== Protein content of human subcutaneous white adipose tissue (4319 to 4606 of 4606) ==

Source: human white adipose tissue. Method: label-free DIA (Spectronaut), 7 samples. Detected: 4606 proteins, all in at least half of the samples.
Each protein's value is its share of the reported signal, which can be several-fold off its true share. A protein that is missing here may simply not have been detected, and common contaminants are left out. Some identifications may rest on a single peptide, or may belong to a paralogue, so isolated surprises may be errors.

- HNRNPLL Heterogeneous nuclear ribonucleoprotein L-like — 6.2 ppm, found in 4 of 7
- TMEM106B Transmembrane protein 106B — 6.2 ppm, found in 6 of 7
- CBX5 Chromobox protein homolog 5 — 6.1 ppm, found in 5 of 7
- FAIM Fas apoptotic inhibitory molecule 1 — 6.1 ppm, found in 4 of 7
- RING1 E3 ubiquitin-protein ligase RING1 — 6.1 ppm, found in 4 of 7
- VPS37A Vacuolar protein sorting-associated protein 37A — 6.1 ppm, found in 4 of 7
- PKM Isoform of P14618, Pyruvate kinase — 6.1 ppm, found in 4 of 7
- TOP1MT DNA topoisomerase I, mitochondrial — 6.1 ppm, found in 5 of 7
- PIP4K2C Phosphatidylinositol 5-phosphate 4-kinase type-2 gamma — 6.1 ppm, found in 6 of 7
- POLR2H DNA-directed RNA polymerases I, II, and III subunit RPABC3 — 6.1 ppm, found in 6 of 7
- MRPL19 Large ribosomal subunit protein bL19m — 6.1 ppm, found in 4 of 7
- GOLM2 Protein GOLM2 — 6.1 ppm, found in 4 of 7
- SCAMP1 Secretory carrier-associated membrane protein 1 — 6 ppm, found in 4 of 7
- ACVR1C Activin receptor type-1C — 6 ppm, found in 4 of 7
- PIGU GPI-anchor transamidase component PIGU — 6 ppm, found in 4 of 7
- DIP2A Disco-interacting protein 2 homolog A — 6 ppm, found in 4 of 7
- DUSP22 Dual specificity protein phosphatase 22 — 6 ppm, found in 4 of 7
- SIN3A Paired amphipathic helix protein Sin3a — 6 ppm, found in 5 of 7
- RELCH RAB11-binding protein RELCH — 6 ppm, found in 5 of 7
- LSM12 Protein LSM12 — 6 ppm, found in 6 of 7
- KHDRBS3 KH domain-containing, RNA-binding, signal transduction-associated protein 3 — 6 ppm, found in 4 of 7
- PIP4P1 Type 1 phosphatidylinositol 4,5-bisphosphate 4-phosphatase — 6 ppm, found in 6 of 7
- UBQLN4 Ubiquilin-4 — 6 ppm, found in 6 of 7
- TGFBR2 TGF-beta receptor type-2 — 6 ppm, found in 4 of 7
- DHX30 ATP-dependent RNA helicase DHX30 — 6 ppm, found in 5 of 7
- NAGLU Alpha-N-acetylglucosaminidase — 6 ppm, found in 4 of 7
- DCAF6 DDB1- and CUL4-associated factor 6 — 5.9 ppm, found in 5 of 7
- RNF213 E3 ubiquitin-protein ligase RNF213 — 5.9 ppm, found in 6 of 7
- PDE1B Dual specificity calcium/calmodulin-dependent 3',5'-cyclic nucleotide phosphodiesterase 1B — 5.9 ppm, found in 4 of 7
- XPC DNA repair protein complementing XP-C cells — 5.9 ppm, found in 4 of 7
- JPT2 Jupiter microtubule associated homolog 2 — 5.9 ppm, found in 4 of 7
- SMARCD2 SWI/SNF-related matrix-associated actin-dependent regulator of chromatin subfamily D member 2 — 5.9 ppm, found in 4 of 7
- NACC1 Nucleus accumbens-associated protein 1 — 5.9 ppm, found in 5 of 7
- VPS41 Vacuolar protein sorting-associated protein 41 homolog — 5.9 ppm
- LGMN Legumain — 5.9 ppm, found in 6 of 7
- LRRC25 Leucine-rich repeat-containing protein 25 — 5.9 ppm, found in 4 of 7
- POLR2L DNA-directed RNA polymerases I, II, and III subunit RPABC5 — 5.8 ppm, found in 5 of 7
- ADAMTSL4 ADAMTS-like protein 4 — 5.8 ppm
- DHX36 ATP-dependent DNA/RNA helicase DHX36 — 5.8 ppm, found in 4 of 7
- GTF2A2 Transcription initiation factor IIA subunit 2 — 5.8 ppm, found in 4 of 7
- STAU2 Double-stranded RNA-binding protein Staufen homolog 2 — 5.8 ppm, found in 5 of 7
- GFM2 Ribosome-releasing factor 2, mitochondrial — 5.8 ppm, found in 6 of 7
- CDK5 Cyclin-dependent kinase 5 — 5.8 ppm, found in 5 of 7
- ANGPTL4 Angiopoietin-related protein 4 — 5.8 ppm, found in 4 of 7
- IP6K1 Inositol hexakisphosphate kinase 1 — 5.8 ppm, found in 4 of 7
- LEPROT Leptin receptor gene-related protein — 5.8 ppm, found in 5 of 7
- CCDC25 Coiled-coil domain-containing protein 25 — 5.8 ppm, found in 5 of 7
- PFKFB3 6-phosphofructo-2-kinase/fructose-2,6-bisphosphatase 3 — 5.8 ppm, found in 4 of 7
- ZNF638 Zinc finger protein 638 — 5.7 ppm, found in 4 of 7
- FUT8 Alpha-(1,6)-fucosyltransferase — 5.7 ppm, found in 5 of 7
- MRPL16 Large ribosomal subunit protein uL16m — 5.7 ppm, found in 5 of 7
- THBD Thrombomodulin — 5.7 ppm, found in 4 of 7
- PGS1 CDP-diacylglycerol--glycerol-3-phosphate 3-phosphatidyltransferase, mitochondrial — 5.7 ppm, found in 4 of 7
- CCDC43 Coiled-coil domain-containing protein 43 — 5.7 ppm, found in 4 of 7
- RALGAPA2 Ral GTPase-activating protein subunit alpha-2 — 5.6 ppm, found in 4 of 7
- PRKAB2 5'-AMP-activated protein kinase subunit beta-2 — 5.6 ppm, found in 4 of 7
- TDRKH Tudor and KH domain-containing protein — 5.6 ppm, found in 4 of 7
- PBRM1 Protein polybromo-1 — 5.6 ppm, found in 6 of 7
- TRPV2 Transient receptor potential cation channel subfamily V member 2 — 5.6 ppm, found in 5 of 7
- MVK Mevalonate kinase — 5.6 ppm, found in 4 of 7
- GTF3C3 General transcription factor 3C polypeptide 3 — 5.6 ppm, found in 4 of 7
- DOCK7 Dedicator of cytokinesis protein 7 — 5.6 ppm
- DIS3 Exosome complex exonuclease RRP44 — 5.6 ppm, found in 4 of 7
- EXOSC4 Exosome complex component RRP41 — 5.6 ppm, found in 4 of 7
- F8A1 40-kDa huntingtin-associated protein — 5.6 ppm, found in 4 of 7
- NIPSNAP1 Protein NipSnap homolog 1 — 5.6 ppm, found in 4 of 7
- ZBTB20 Zinc finger and BTB domain-containing protein 20 — 5.5 ppm, found in 4 of 7
- BDH1 D-beta-hydroxybutyrate dehydrogenase, mitochondrial — 5.5 ppm, found in 6 of 7
- MTMR1 Phosphatidylinositol-3-phosphate phosphatase MTMR1 — 5.5 ppm, found in 4 of 7
- XRN1 5'-3' exoribonuclease 1 — 5.5 ppm, found in 5 of 7
- B3GLCT Beta-1,3-glucosyltransferase — 5.5 ppm, found in 5 of 7
- GNPAT Dihydroxyacetone phosphate acyltransferase — 5.5 ppm, found in 5 of 7
- NDUFAF7 Protein arginine methyltransferase NDUFAF7, mitochondrial — 5.4 ppm, found in 4 of 7
- PARP4 Protein mono-ADP-ribosyltransferase PARP4 — 5.4 ppm, found in 5 of 7
- LRCH3 DISP complex protein LRCH3 — 5.4 ppm, found in 5 of 7
- KCMF1 E3 ubiquitin-protein ligase KCMF1 — 5.4 ppm
- GIMAP7 GTPase IMAP family member 7 — 5.4 ppm, found in 4 of 7
- TMEM65 Transmembrane protein 65 — 5.4 ppm, found in 4 of 7
- SGPL1 Sphingosine-1-phosphate lyase 1 — 5.4 ppm, found in 5 of 7
- BCAS2 Pre-mRNA-splicing factor SPF27 — 5.4 ppm, found in 4 of 7
- SIGMAR1 Sigma non-opioid intracellular receptor 1 — 5.4 ppm, found in 4 of 7
- ASCC1 Activating signal cointegrator 1 complex subunit 1 — 5.4 ppm
- EXOSC6 Exosome complex component MTR3 — 5.4 ppm, found in 4 of 7
- RPS6KB1 Ribosomal protein S6 kinase beta-1 — 5.3 ppm, found in 4 of 7
- AARS2 Alanine--tRNA ligase, mitochondrial — 5.3 ppm, found in 4 of 7
- D2HGDH D-2-hydroxyglutarate dehydrogenase, mitochondrial — 5.3 ppm, found in 4 of 7
- DOK1 Docking protein 1 — 5.3 ppm, found in 5 of 7
- HACD4 Very-long-chain (3R)-3-hydroxyacyl-CoA dehydratase 4 — 5.3 ppm
- SLC33A1 Acetyl-coenzyme A transporter 1 — 5.3 ppm, found in 6 of 7
- NUDT1 Oxidized purine nucleoside triphosphate hydrolase — 5.3 ppm, found in 5 of 7
- ELAC2 Zinc phosphodiesterase ELAC protein 2 — 5.3 ppm, found in 4 of 7
- FRMD8 FERM domain-containing protein 8 — 5.2 ppm, found in 4 of 7
- GTF2F2 General transcription factor IIF subunit 2 — 5.2 ppm, found in 4 of 7
- SART1 U4/U6.U5 tri-snRNP-associated protein 1 — 5.2 ppm, found in 4 of 7
- NXT2/NXT1 NTF2-related export protein 2 — 5.2 ppm, found in 4 of 7
- NPNT Nephronectin — 5.2 ppm, found in 5 of 7
- ARHGAP35 Rho GTPase-activating protein 35 — 5.2 ppm, found in 4 of 7
- SYDE1 Rho GTPase-activating protein SYDE1 — 5.2 ppm, found in 6 of 7
- RBBP5 Retinoblastoma-binding protein 5 — 5.1 ppm, found in 5 of 7
- MRPL30 Large ribosomal subunit protein uL30m — 5.1 ppm, found in 6 of 7
- NARS2 Asparaginyl-tRNA synthetase — 5.1 ppm, found in 4 of 7
- XYLB Xylulose kinase — 5.1 ppm, found in 4 of 7
- DCAF1 DDB1- and CUL4-associated factor 1 — 5.1 ppm, found in 4 of 7
- MELTF Melanotransferrin — 5.1 ppm, found in 4 of 7
- LPAR1 Lysophosphatidic acid receptor 1 — 5.1 ppm, found in 4 of 7
- MDFIC MyoD family inhibitor domain-containing protein — 5.1 ppm, found in 4 of 7
- ACOT4 Peroxisomal succinyl-coenzyme A thioesterase — 5.1 ppm, found in 4 of 7
- PPP1R8 Nuclear inhibitor of protein phosphatase 1 — 5 ppm, found in 4 of 7
- MMGT1 ER membrane protein complex subunit 5 — 5 ppm, found in 4 of 7
- POFUT2 GDP-fucose protein O-fucosyltransferase 2 — 5 ppm, found in 4 of 7
- ORMDL2 ORM1-like protein 2 — 5 ppm, found in 5 of 7
- VPS8 Vacuolar protein sorting-associated protein 8 homolog — 5 ppm, found in 5 of 7
- ARL2BP ADP-ribosylation factor-like protein 2-binding protein — 5 ppm, found in 5 of 7
- TSC22D2 TSC22 domain family protein 2 — 5 ppm, found in 5 of 7
- Mgu Uroporphyrinogen-III synthase — 5 ppm, found in 5 of 7
- MORC3 MORC family CW-type zinc finger protein 3 — 4.9 ppm, found in 4 of 7
- C12orf57 Protein C10 — 4.9 ppm, found in 4 of 7
- NELFE Negative elongation factor E — 4.9 ppm, found in 4 of 7
- MTPAP Poly(A) RNA polymerase, mitochondrial — 4.8 ppm, found in 5 of 7
- TUT7 Terminal uridylyltransferase 7 — 4.8 ppm, found in 6 of 7
- MARCKSL1 MARCKS-related protein — 4.8 ppm, found in 4 of 7
- IFRD2 Interferon-related developmental regulator 2 — 4.8 ppm, found in 4 of 7
- ANKRD13A Ankyrin repeat domain-containing protein 13A — 4.8 ppm, found in 4 of 7
- FXR2 RNA-binding protein FXR2 — 4.7 ppm, found in 5 of 7
- RFC2 Replication factor C subunit 2 — 4.7 ppm, found in 4 of 7
- LIG3 DNA ligase 3 — 4.7 ppm, found in 4 of 7
- VSIR V-type immunoglobulin domain-containing suppressor of T-cell activation — 4.7 ppm, found in 4 of 7
- PDCL Phosducin-like protein — 4.7 ppm, found in 4 of 7
- WLS Protein wntless homolog — 4.7 ppm, found in 5 of 7
- UBE2F NEDD8-conjugating enzyme UBE2F — 4.7 ppm, found in 5 of 7
- H3C1 Histone H3.1 — 4.6 ppm
- FIG4 Isoform of Q92562, Polyphosphoinositide phosphatase — 4.6 ppm, found in 6 of 7
- NHSL2 NHS-like protein 2 — 4.6 ppm, found in 5 of 7
- OAS1 2'-5'-oligoadenylate synthase 1 — 4.6 ppm, found in 4 of 7
- ALCAM CD166 antigen — 4.6 ppm, found in 4 of 7
- SMNDC1 Survival of motor neuron-related-splicing factor 30 — 4.6 ppm, found in 5 of 7
- SEPTIN5 Septin-5 — 4.6 ppm, found in 4 of 7
- SNX21 Sorting nexin-21 — 4.6 ppm, found in 4 of 7
- TRIAP1 TP53-regulated inhibitor of apoptosis 1 — 4.5 ppm, found in 5 of 7
- CDK7 Cyclin-dependent kinase 7 — 4.5 ppm, found in 4 of 7
- ZNF428 Zinc finger protein 428 — 4.5 ppm, found in 4 of 7
- SMIM12 Small integral membrane protein 12 — 4.5 ppm, found in 4 of 7
- RAI14 Ankycorbin — 4.5 ppm, found in 4 of 7
- DDX24 ATP-dependent RNA helicase DDX24 — 4.5 ppm, found in 4 of 7
- ELP2 Elongator complex protein 2 — 4.4 ppm, found in 4 of 7
- FAM136A Protein FAM136A — 4.4 ppm
- RUFY2 RUN and FYVE domain-containing protein 2 — 4.4 ppm, found in 4 of 7
- CHUK Inhibitor of nuclear factor kappa-B kinase subunit alpha — 4.4 ppm, found in 5 of 7
- PDP1 [Pyruvate dehydrogenase [acetyl-transferring]]-phosphatase 1, mitochondrial — 4.4 ppm, found in 4 of 7
- MTHFSD Methenyltetrahydrofolate synthase domain-containing protein — 4.3 ppm, found in 4 of 7
- EMG1 Ribosomal RNA small subunit methyltransferase NEP1 — 4.3 ppm, found in 4 of 7
- HCCS Holocytochrome c-type synthase — 4.3 ppm, found in 5 of 7
- ATG5 Autophagy protein 5 — 4.3 ppm, found in 5 of 7
- SIK2 Serine/threonine-protein kinase SIK2 — 4.3 ppm, found in 4 of 7
- RPAP1 RNA polymerase II-associated protein 1 — 4.3 ppm, found in 4 of 7
- GULP1 PTB domain-containing engulfment adapter protein 1 — 4.3 ppm, found in 4 of 7
- RASGRF2 Ras-specific guanine nucleotide-releasing factor 2 — 4.3 ppm, found in 4 of 7
- ATRN Attractin — 4.2 ppm, found in 4 of 7
- SCARF1 Scavenger receptor class F member 1 — 4.2 ppm, found in 5 of 7
- BUD31 Protein BUD31 homolog — 4.2 ppm, found in 5 of 7
- USP10 Ubiquitin carboxyl-terminal hydrolase 10 — 4.2 ppm, found in 5 of 7
- PLBD1 Phospholipase B-like 1 — 4.2 ppm, found in 4 of 7
- ZNFX1 NFX1-type zinc finger-containing protein 1 — 4.2 ppm, found in 4 of 7
- TRIP12 E3 ubiquitin-protein ligase TRIP12 — 4.2 ppm, found in 5 of 7
- NELFB Negative elongation factor B — 4.2 ppm, found in 4 of 7
- SEC23B Protein transport protein Sec23B — 4.1 ppm
- SLC35F6 Solute carrier family 35 member F6 — 4.1 ppm, found in 4 of 7
- GEMIN6 Gem-associated protein 6 — 4.1 ppm, found in 6 of 7
- ARRB2 Beta-arrestin-2 — 4.1 ppm, found in 4 of 7
- GJA1 Gap junction alpha-1 protein — 4.1 ppm, found in 4 of 7
- MED1 Mediator of RNA polymerase II transcription subunit 1 — 4.1 ppm, found in 4 of 7
- RIOX2 Ribosomal oxygenase 2 — 4 ppm, found in 4 of 7
- TBC1D22A TBC1 domain family member 22A — 4 ppm, found in 4 of 7
- PHKB Phosphorylase b kinase regulatory subunit beta — 4 ppm, found in 4 of 7
- CHAMP1 Chromosome alignment-maintaining phosphoprotein 1 — 4 ppm, found in 4 of 7
- GATB Glutamyl-tRNA(Gln) amidotransferase subunit B, mitochondrial — 4 ppm, found in 4 of 7
- HPN Serine protease hepsin — 4 ppm, found in 5 of 7
- MRPS24 Small ribosomal subunit protein uS3m — 4 ppm, found in 5 of 7
- WDR3 WD repeat-containing protein 3 — 4 ppm, found in 4 of 7
- CEP44 Centrosomal protein of 44 kDa — 4 ppm, found in 4 of 7
- SLTM SAFB-like transcription modulator — 4 ppm, found in 4 of 7
- STAMBP STAM-binding protein — 4 ppm, found in 4 of 7
- HLCS Biotin--protein ligase — 4 ppm, found in 4 of 7
- SERF2 Small EDRK-rich factor 2 — 3.9 ppm, found in 5 of 7
- RPF2 Ribosome production factor 2 homolog — 3.9 ppm, found in 5 of 7
- TMEM50B Transmembrane protein 50B — 3.9 ppm, found in 5 of 7
- FTSJ3 pre-rRNA 2'-O-ribose RNA methyltransferase FTSJ3 — 3.9 ppm, found in 4 of 7
- NUB1 NEDD8 ultimate buster 1 — 3.9 ppm, found in 5 of 7
- MOCS3 Adenylyltransferase and sulfurtransferase MOCS3 — 3.9 ppm, found in 4 of 7
- CTCF Transcriptional repressor CTCF — 3.9 ppm, found in 4 of 7
- C1orf50 Uncharacterized protein C1orf50 — 3.9 ppm, found in 4 of 7
- TBC1D8B TBC1 domain family member 8B — 3.8 ppm, found in 4 of 7
- NOS3 Nitric oxide synthase 3 — 3.8 ppm, found in 4 of 7
- BCL10 B-cell lymphoma/leukemia 10 — 3.8 ppm, found in 4 of 7
- KLHL17 Kelch-like protein 17 — 3.8 ppm, found in 4 of 7
- SMCHD1 Structural maintenance of chromosomes flexible hinge domain-containing protein 1 — 3.8 ppm, found in 4 of 7
- GPAT4 Glycerol-3-phosphate acyltransferase 4 — 3.8 ppm, found in 5 of 7
- PEX16 Peroxisomal membrane protein PEX16 — 3.8 ppm, found in 4 of 7
- IGF2BP2 Insulin-like growth factor 2 mRNA-binding protein 2 — 3.8 ppm, found in 4 of 7
- ERAP2 Endoplasmic reticulum aminopeptidase 2 — 3.7 ppm, found in 5 of 7
- EDC3 Enhancer of mRNA-decapping protein 3 — 3.7 ppm, found in 5 of 7
- PPP4R2 Serine/threonine-protein phosphatase 4 regulatory subunit 2 — 3.7 ppm, found in 6 of 7
- SCAI Protein SCAI — 3.7 ppm, found in 5 of 7
- ELOVL1 Very long chain fatty acid elongase 1 — 3.7 ppm, found in 5 of 7
- VSIG4 V-set and immunoglobulin domain-containing protein 4 — 3.7 ppm, found in 4 of 7
- ZNF326 DBIRD complex subunit ZNF326 — 3.7 ppm, found in 5 of 7
- DDX54 ATP-dependent RNA helicase DDX54 — 3.7 ppm, found in 4 of 7
- NFX1 Transcriptional repressor NF-X1 — 3.7 ppm
- H2AC20/H2AC18 Histone H2A type 2-C — 3.7 ppm
- HMCN1 Hemicentin-1 — 3.7 ppm, found in 6 of 7
- DCAF7 DDB1- and CUL4-associated factor 7 — 3.7 ppm, found in 4 of 7
- CHKB Choline/ethanolamine kinase — 3.6 ppm, found in 4 of 7
- NBEAL2 Neurobeachin-like protein 2 — 3.5 ppm, found in 5 of 7
- TRIM26 Tripartite motif-containing protein 26 — 3.5 ppm, found in 4 of 7
- RBMS1 RNA-binding motif, single-stranded-interacting protein 1 — 3.5 ppm, found in 4 of 7
- TRA2B Transformer-2 protein homolog beta — 3.5 ppm, found in 5 of 7
- KPTN KICSTOR complex protein kaptin — 3.4 ppm, found in 4 of 7
- FAM50A Protein FAM50A — 3.4 ppm, found in 4 of 7
- TARS3 Threonine--tRNA ligase 2, cytoplasmic — 3.4 ppm
- FGGY FGGY carbohydrate kinase domain-containing protein — 3.4 ppm, found in 4 of 7
- LLGL1 Lethal(2) giant larvae protein homolog 1 — 3.4 ppm, found in 5 of 7
- AHNAK2 Protein AHNAK2 — 3.4 ppm, found in 4 of 7
- LDLR Low-density lipoprotein receptor — 3.3 ppm, found in 5 of 7
- TERF2IP Telomeric repeat-binding factor 2-interacting protein 1 — 3.3 ppm, found in 5 of 7
- PCID2 PCI domain-containing protein 2 — 3.3 ppm, found in 4 of 7
- IRAG1 Inositol 1,4,5-triphosphate receptor associated 1 — 3.3 ppm, found in 5 of 7
- EFNB2 Ephrin-B2 — 3.3 ppm, found in 6 of 7
- RASGRP2 RAS guanyl-releasing protein 2 — 3.2 ppm, found in 5 of 7
- REPS1 RalBP1-associated Eps domain-containing protein 1 — 3.2 ppm, found in 5 of 7
- SAFB2 Scaffold attachment factor B2 — 3.2 ppm, found in 5 of 7
- UBE2Q1 Ubiquitin-conjugating enzyme E2 Q1 — 3.2 ppm, found in 4 of 7
- IFIT5 Interferon-induced protein with tetratricopeptide repeats 5 — 3.2 ppm, found in 4 of 7
- C1orf43 Protein C1orf43 — 3.2 ppm, found in 4 of 7
- MAGI1 Membrane-associated guanylate kinase, WW and PDZ domain-containing protein 1 — 3.2 ppm, found in 4 of 7
- PI4KB Phosphatidylinositol 4-kinase beta — 3.2 ppm, found in 5 of 7
- RASAL2 Ras GTPase-activating protein nGAP — 3.1 ppm, found in 4 of 7
- ATP2C1 Calcium-transporting ATPase type 2C member 1 — 3.1 ppm, found in 4 of 7
- ITGB4 Integrin beta-4 — 3.1 ppm
- APP Amyloid-beta precursor protein — 3.1 ppm, found in 4 of 7
- BYSL Bystin — 3.1 ppm, found in 4 of 7
- F12 Coagulation factor XII — 3 ppm, found in 4 of 7
- FYB1 FYN-binding protein 1 — 3 ppm, found in 4 of 7
- AHCYL2 Adenosylhomocysteinase 3 — 3 ppm, found in 5 of 7
- IDI1 Isopentenyl-diphosphate Delta-isomerase 1 — 3 ppm, found in 5 of 7
- IGFBP4 Insulin-like growth factor-binding protein 4 — 2.9 ppm, found in 4 of 7
- GALK2 N-acetylgalactosamine kinase — 2.9 ppm, found in 4 of 7
- ATG13 Autophagy-related protein 13 — 2.9 ppm, found in 5 of 7
- EGLN1 Egl nine homolog 1 — 2.9 ppm, found in 4 of 7
- ZFR Zinc finger RNA-binding protein — 2.9 ppm, found in 5 of 7
- HDAC1 Histone deacetylase 1 — 2.8 ppm, found in 4 of 7
- PTX3 Pentraxin-related protein PTX3 — 2.8 ppm, found in 4 of 7
- ZMYND11 Zinc finger MYND domain-containing protein 11 — 2.8 ppm, found in 4 of 7
- ZMIZ1 Zinc finger MIZ domain-containing protein 1 — 2.7 ppm, found in 4 of 7
- P4HA2 Prolyl 4-hydroxylase subunit alpha-2 — 2.7 ppm, found in 4 of 7
- SMG5 Nonsense-mediated mRNA decay factor SMG5 — 2.6 ppm, found in 4 of 7
- SNX33 Sorting nexin-33 — 2.6 ppm, found in 4 of 7
- RANBP6 Ran-binding protein 6 — 2.5 ppm, found in 4 of 7
- XPO5 Exportin-5 — 2.5 ppm, found in 4 of 7
- MIB1 E3 ubiquitin-protein ligase MIB1 — 2.5 ppm, found in 4 of 7
- RAB3IL1 Guanine nucleotide exchange factor for Rab-3A — 2.4 ppm, found in 4 of 7
- SLC7A10 Asc-type amino acid transporter 1 — 2.4 ppm, found in 5 of 7
- RPS6KB2 Ribosomal protein S6 kinase beta-2 — 2.3 ppm, found in 4 of 7
- ADAMTS5 A disintegrin and metalloproteinase with thrombospondin motifs 5 — 2.3 ppm, found in 4 of 7
- DNAAF5 Dynein axonemal assembly factor 5 — 2.3 ppm, found in 5 of 7
- UTP20 Small subunit processome component 20 homolog — 2.3 ppm, found in 4 of 7
- GDAP2 Ganglioside-induced differentiation-associated protein 2 — 2.3 ppm, found in 4 of 7
- DRAP1 Dr1-associated corepressor — 2.3 ppm, found in 4 of 7
- LSM7 U6 snRNA-associated Sm-like protein LSm7 — 2.3 ppm, found in 4 of 7
- TARBP1 tRNA (guanosine(18)-2'-O)-methyltransferase TARBP1 — 2.2 ppm, found in 4 of 7
- NELFA Negative elongation factor A — 2 ppm, found in 4 of 7
- FMR1 Fragile X messenger ribonucleoprotein 1 — 2 ppm, found in 4 of 7
- SRGAP2 SLIT-ROBO Rho GTPase-activating protein 2 — 2 ppm, found in 4 of 7
- FAS Tumor necrosis factor receptor superfamily member 6 — 2 ppm, found in 5 of 7
- NCBP3 Nuclear cap-binding protein subunit 3 — 2 ppm, found in 5 of 7
- CUL7 Cullin-7 — 1.9 ppm, found in 4 of 7
- ARL6 ADP-ribosylation factor-like protein 6 — 1.9 ppm, found in 4 of 7
- NTMT1 N-terminal Xaa-Pro-Lys N-methyltransferase 1 — 1.9 ppm, found in 4 of 7
- DHRSX Polyprenol dehydrogenase — 1.9 ppm, found in 4 of 7
- APTX Aprataxin — 1.9 ppm, found in 4 of 7
- NFKBIB NF-kappa-B inhibitor beta — 1.9 ppm, found in 5 of 7
- MMP2 72 kDa type IV collagenase — 1.7 ppm, found in 4 of 7
- S1PR2 Sphingosine 1-phosphate receptor 2 — 1.7 ppm, found in 4 of 7
- OSBPL11 Oxysterol-binding protein-related protein 11 — 1.5 ppm, found in 4 of 7
- SMCR8 Guanine nucleotide exchange protein SMCR8 — 1.5 ppm, found in 4 of 7
- LINC02872 Uncharacterized protein encoded by LINC02872 — 1.2 ppm, found in 4 of 7
- UBR5 E3 ubiquitin-protein ligase UBR5 — 1.1 ppm, found in 4 of 7
- DEFA1 Neutrophil defensin 1 — 0.59 ppm, found in 5 of 7
- FAAH Fatty-acid amide hydrolase 1 — 0.22 ppm, found in 5 of 7